## Malic enzyme (ME3) in Macaca fascicularis

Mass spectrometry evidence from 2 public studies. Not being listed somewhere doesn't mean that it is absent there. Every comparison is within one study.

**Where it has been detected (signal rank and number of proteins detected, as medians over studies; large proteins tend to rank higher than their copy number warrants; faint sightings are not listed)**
  cerebral cortex — no. 740 of 5300 (1 study)
  spinal cord — no. 1100 of 5200 (1 study)

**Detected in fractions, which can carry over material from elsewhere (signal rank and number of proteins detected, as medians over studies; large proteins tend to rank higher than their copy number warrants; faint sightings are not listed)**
  cerebral cortex, synaptosomes — no. 920 of 7900 (1 study)